rpsH – Small ribosomal subunit protein uS8 in Proteus mirabilis

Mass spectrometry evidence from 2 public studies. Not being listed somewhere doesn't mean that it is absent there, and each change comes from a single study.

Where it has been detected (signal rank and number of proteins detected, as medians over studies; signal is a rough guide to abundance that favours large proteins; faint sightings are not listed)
  cultured cells: no. 27 of 1700 (1 study)
  biofilm (Proteus mirabilis with Escherichia coli with Enterococcus faecalis): no. 490 of 5700 (1 study)
  biofilm (Proteus mirabilis with Escherichia coli): no. 490 of 5300 (1 study)
  biofilm (Proteus mirabilis with Enterococcus faecalis): no. 520 of 5000 (1 study)